== At4g10430 – TMPIT-like protein, Arabidopsis thaliana ==

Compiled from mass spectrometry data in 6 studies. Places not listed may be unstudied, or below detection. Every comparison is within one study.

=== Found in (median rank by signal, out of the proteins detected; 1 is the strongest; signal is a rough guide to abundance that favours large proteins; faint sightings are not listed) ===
  seed [rank 2100 of 7800 (1 study)]
  root [rank 2400 of 7100 (2 studies, 2300 to 2500)]

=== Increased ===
  carbon starvation vs control with carbon — Arabidopsis thaliana Col-0 plants — 1.8-fold (n=4)

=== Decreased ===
  imbibed (48 h) vs after-ripened seeds, monosomal fraction — seeds of Arabidopsis thaliana accession Col-0 — 3.5-fold (n=3)

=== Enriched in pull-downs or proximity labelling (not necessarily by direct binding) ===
  CASP1-TurboID vs cytosolic TurboID — streptavidin pull-downs from roots of Arabidopsis thaliana seedlings fed biotin — 6.2-fold (n=3)
  CASP1-TurboID vs plasma membrane TurboID (SYP122) — streptavidin pull-downs from roots of Arabidopsis thaliana seedlings fed biotin — 5.1-fold (n=3)